**BT_4107 Putative phosphotransferase enzyme II, C component, Bacteroides thetaiotaomicron**

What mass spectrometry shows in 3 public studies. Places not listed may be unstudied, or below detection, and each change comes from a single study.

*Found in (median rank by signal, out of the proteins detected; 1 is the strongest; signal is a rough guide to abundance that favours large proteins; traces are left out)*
- cultured cells  #1500 of 2200 (1 study)

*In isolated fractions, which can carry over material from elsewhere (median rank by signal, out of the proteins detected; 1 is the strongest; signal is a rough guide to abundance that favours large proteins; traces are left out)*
- cultured cells, membranes  #880 of 3200 (1 study)

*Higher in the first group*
- mucin vs glucose as sole carbon source — Bacteroides thetaiotaomicron VPI-5482 cultures in minimal medium — quantified only in Mucin (n=3)

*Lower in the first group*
- BT1221 (G6PDH) deletion vs wild type — whole cells of Bacteroides thetaiotaomicron VPI-5482 — 1.5× (n=6)